== Microtubule-associated protein (I79_011286) in Cricetulus griseus ==

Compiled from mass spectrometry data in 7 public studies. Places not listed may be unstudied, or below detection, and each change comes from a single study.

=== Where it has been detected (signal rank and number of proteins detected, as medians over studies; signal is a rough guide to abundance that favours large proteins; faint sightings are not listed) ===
  CHO-K1 cells: no. 170 of 3000 (5 studies, 39 to 460)
  CHO-K1GS cells: no. 460 of 4700 (1 study)

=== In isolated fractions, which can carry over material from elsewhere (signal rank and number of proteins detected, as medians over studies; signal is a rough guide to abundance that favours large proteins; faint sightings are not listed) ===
  CHO-K1 cells, microvesicles: no. 33 of 300 (1 study)
  CHO cells, subcellular fractions pooled: no. 350 of 4600 (1 study)
  CHO cells, culture medium: no. 290 of 1400 (1 study)

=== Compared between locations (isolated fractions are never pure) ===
  small extracellular vesicles vs microvesicles, logarithmic phase, in Cricetulus griseus CHO-K1 cells: 25-fold lower (n=2)
  small extracellular vesicles vs microvesicles, late death phase, in Cricetulus griseus CHO-K1 cells: 10-fold lower (n=2)
  small extracellular vesicles vs soluble host cell protein, late death phase, in Cricetulus griseus CHO-K1 cells: 68-fold lower (n=2)